## LOC542588 Nucleosome assembly protein 1 in Zea mays

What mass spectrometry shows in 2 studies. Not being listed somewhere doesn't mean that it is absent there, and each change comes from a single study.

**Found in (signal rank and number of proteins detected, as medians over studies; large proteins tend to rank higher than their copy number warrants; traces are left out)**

• root — rank 640 of 1200 (1 study)
• leaf — rank 860 of 1400 (2 studies, 830 to 900)

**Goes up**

• PEG osmotic stress vs control in tolerant line, in leaves of popcorn maize seedlings of the osmotic-tolerant inbred line 1824-2: 2.3x (n=3)